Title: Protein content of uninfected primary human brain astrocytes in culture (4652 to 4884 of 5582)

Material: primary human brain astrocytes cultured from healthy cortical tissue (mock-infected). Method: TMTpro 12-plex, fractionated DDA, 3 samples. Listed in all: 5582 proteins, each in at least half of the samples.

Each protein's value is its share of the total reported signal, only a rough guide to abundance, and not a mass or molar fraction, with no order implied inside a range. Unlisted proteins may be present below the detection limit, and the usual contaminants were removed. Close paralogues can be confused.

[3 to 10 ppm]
Gene name,Accession
AARSD1,Q9BTE6
AGO1,Q9UL18
AKT2,P31751
ALDH1L1,O75891
AMPD3,Q01432
ARHGAP31,Q2M1Z3
ARHGAP35,Q9NRY4
ARSD,P51689
ASPM,Q8IZT6
ATP4A,P20648
AXL,P30530
BAD,Q92934
BAZ2A,Q9UIF9
BBX,Q8WY36
BCL7A,Q4VC05
BIRC6,Q9NR09
BLTP2,Q14667
BORCS6,Q96GS4
BTBD1,Q9H0C5
BTN3A1,O00481
C5orf22,Q49AR2
CCDC154,A6NI56
CCDC186,Q7Z3E2
CCM2,Q9BSQ5
CDC34,P49427
CDC40,O60508
CDK13,Q14004
CELF2,O95319
CEND1,Q8N111
CFAP47,Q6ZTR5
CFH,P08603
CNNM4,Q6P4Q7
COL16A1,Q07092
COL22A1,Q8NFW1
COMMD10,Q9Y6G5
CRLF3,Q8IUI8
CTDSPL2,Q05D32
CTSS,P25774
CXCL12,P48061
DAAM2,Q86T65
DCAF13,Q9NV06
DDI2,Q5TDH0
DLG5,Q8TDM6
DNAJB9,Q9UBS3
DNASE1L1,P49184
DNM1,Q05193
DOCK3,Q8IZD9
DYSF,O75923
EDC3,Q96F86
EDEM2,Q9BV94
ERRFI1,Q9UJM3
FAM136A,Q96C01
FGFR1,P11362
FHOD1,Q9Y613
FHOD3,Q2V2M9
FOCAD,Q5VW36
FOXRED1,Q96CU9
GCA,P28676
GGA1,Q9UJY5
GLRX2,Q9NS18
GMEB2,Q9UKD1
GNE,Q9Y223
GPAT3,Q53EU6
GPHN,Q9NQX3
GPKOW,Q92917
GSDMA,Q96QA5
GTF2H2,Q13888
GUF1,Q8N442
HDAC3,O15379
HDAC6,Q9UBN7
HEATR5A,Q86XA9
HECTD4,Q9Y4D8
HLCS,P50747
HMBS,P08397
IER3IP1,Q9Y5U9
IFITM3,Q01628
IL1RAP,Q9NPH3
IP6K1,Q92551
IPO13,O94829
IRS1,P35568
KAT7,O95251
KCNAB2,Q13303
KIF27,Q86VH2
KIF4A,O95239
KIFBP,Q96EK5
LAYN,Q6UX15
LCP1,P13796
LDB1,Q86U70
LETMD1,Q6P1Q0
LIMS4,P0CW20
LMBRD2,Q68DH5
LRCH4,O75427
LRRC8E,Q6NSJ5
LRSAM1,Q6UWE0
LSM1,O15116
LZTFL1,Q9NQ48
MAEA,Q7L5Y9
MAGED1,Q9Y5V3
MAP4K3,Q8IVH8
MAPKAPK2,P49137
MBD2,Q9UBB5
MED15,Q96RN5
METTL15,A6NJ78
METTL16,Q86W50
MFSD12,Q6NUT3
MIB1,Q86YT6
MIEN1,Q9BRT3
MKI67,P46013
MNAT1,P51948
MPPE1,Q53F39
MRPL10,Q7Z7H8
MTMR6,Q9Y217
MUL1,Q969V5
NAA20,P61599
NAAA,Q02083
NACAD,O15069
NACC2,Q96BF6
NAPRT,Q6XQN6
NCAPD2,Q15021
NCKIPSD,Q9NZQ3
NDUFB8,O95169
NFATC2IP,Q8NCF5
NFIB,O00712
NFIX,Q14938
NFYC,Q13952
NHLRC3,Q5JS37
NIPSNAP3B,Q9BS92
NISCH,Q9Y2I1
NLE1,Q9NVX2
NOL12,Q9UGY1
NOP53,Q9NZM5
NOSIP,Q9Y314
NSL1,Q96IY1
NSMCE3,Q96MG7
NUBPL,Q8TB37
OTUD4,Q01804
PACC1,Q9H813
PCBP3,P57721
PCBP4,P57723
PCDHGB5,Q9Y5G0
PDSS1,Q5T2R2
PEX1,O43933
PEX16,Q9Y5Y5
PFKFB3,Q16875
PIK3R2,O00459
PIP4K2A,P48426
PLA2R1,Q13018
PLEKHO1,Q53GL0
PLXNB3,Q9ULL4
POLG2,Q9UHN1
POMGNT1,Q8WZA1
POTEJ,P0CG39
PPFIA4,O75335
PPP2R5C,Q13362
PROM1,O43490
PRTFDC1,Q9NRG1
PRXL2B,Q8TBF2
PTAR1,Q7Z6K3
PTPMT1,Q8WUK0
PUS10,Q3MIT2
RAF1,P04049
RCOR1,Q9UKL0
RERE,Q9P2R6
REXO4,Q9GZR2
RFX5,P48382
RGS19,P49795
RIPK1,Q13546
RIT1,Q92963
RNF170,Q96K19
RPS6KA1,Q15418
RPS6KA4,O75676
RPUSD4,Q96CM3
RTL8B,Q17RB0
RWDD4,Q6NW29
SAP130,Q9H0E3
SCARB1,Q8WTV0
SCARF2,Q96GP6
SCD,O00767
SDK1,Q7Z5N4
SEPTIN6,Q14141
SFSWAP,Q12872
SLC2A8,Q9NY64
SLC35B1,P78383
SLC43A3,Q8NBI5
SLC7A11,Q9UPY5
SLFN11,Q7Z7L1
SMC5,Q8IY18
SMG8,Q8ND04
SNF8,Q96H20
SPEG,Q15772
SPEN,Q96T58
SQLE,Q14534
SSH3,Q8TE77
STARD13,Q9Y3M8
STEAP2,Q8NFT2
STK25,O00506
STRA6,Q9BX79
STXBP2,Q15833
SUZ12,Q15022
TANC2,Q9HCD6
TBC1D15,Q8TC07
TBC1D22A,Q8WUA7
TEAD1,P28347
TECPR1,Q7Z6L1
TFE3,P19532
TGFBR2,P37173
TMCC1,O94876
TMOD1,P28289
TOE1,Q96GM8
TPBG,Q13641
TRO,Q12816
TRUB1,Q8WWH5
TTC9C,Q8N5M4
TUSC3,Q13454
TXNDC11,Q6PKC3
UBE2D1,P51668
UCK2,Q9BZX2
UHRF1,Q96T88
UNG,P13051
USP24,Q9UPU5
UST,Q9Y2C2
VASN,Q6EMK4
WASHC2A,Q641Q2
WDR20,Q8TBZ3
WDR37,Q9Y2I8
WDR55,Q9H6Y2
WDR7,Q9Y4E6
YTHDF1,Q9BYJ9
ZFAND1,Q8TCF1
ZNF148,Q9UQR1
ZNF787,Q6DD87
ZNF830,Q96NB3
ZNFX1,Q9P2E3